Probable inactive allantoicase (I79_017931), Cricetulus griseus

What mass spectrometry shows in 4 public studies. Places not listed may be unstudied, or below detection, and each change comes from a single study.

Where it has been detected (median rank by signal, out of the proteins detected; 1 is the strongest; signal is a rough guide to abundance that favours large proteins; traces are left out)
• CHO-K1 cells: #310 of 4400 (3 studies, 230 to 820)
• CHO-K1GS cells: #410 of 4700 (1 study)

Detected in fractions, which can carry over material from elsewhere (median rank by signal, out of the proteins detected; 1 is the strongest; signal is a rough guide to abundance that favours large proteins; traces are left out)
• CHO cells, subcellular fractions pooled: #150 of 4600 (1 study)